# C4B63_70g95, Putative 14-3-3 protein 2 in Trypanosoma cruzi

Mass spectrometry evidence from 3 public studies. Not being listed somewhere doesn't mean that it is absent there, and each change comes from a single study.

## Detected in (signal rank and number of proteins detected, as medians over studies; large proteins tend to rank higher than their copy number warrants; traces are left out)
  cultured cells (Trypanosoma cruzi with Rattus norvegicus) — rank 45 of 3100 (1 study)
  cultured cells — rank 75 of 3200 (1 study)
  trypomastigotes — rank 93 of 2300 (1 study)

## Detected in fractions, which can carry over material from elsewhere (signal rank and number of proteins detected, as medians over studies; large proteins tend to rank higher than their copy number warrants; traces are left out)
  cultured cells, soluble fraction — rank 110 of 2000 (1 study)

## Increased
  Trypanosoma cruzi Sylvio X10 amastigotes purified from infected H9-C2 cardiomyocyte cultures vs Trypanosoma cruzi Sylvio X10 epimastigotes from axenic culture; amastigotes vs epimastigotes: 1.4-fold (n=4)
  Trypanosoma cruzi Sylvio X10 cell culture-derived trypomastigotes from infected H9-C2 cardiomyocyte cultures vs Trypanosoma cruzi Sylvio X10 epimastigotes from axenic culture; cell-derived trypomastigotes vs epimastigotes: 2.2-fold (n=4)